# Canis lupus CD93 (CD93 molecule) [F1PCS8]

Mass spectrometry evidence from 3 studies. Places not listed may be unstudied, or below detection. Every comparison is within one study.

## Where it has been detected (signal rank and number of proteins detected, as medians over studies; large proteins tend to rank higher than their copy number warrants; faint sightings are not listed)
endothelial colony-forming cells — rank 880 of 7200 (1 study)
cerebrospinal fluid — rank 480 of 1000 (1 study)
mammary tumor — rank 880 of 2000 (1 study)

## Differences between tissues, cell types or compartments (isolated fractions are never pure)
SEC fraction 3 (EV-enriched) vs intact CSF [pooled cerebrospinal fluid from dogs]: 20× lower (n=3)
SEC fraction 3 vs SEC fraction 5 [pooled cerebrospinal fluid from dogs]: 27× lower (n=3)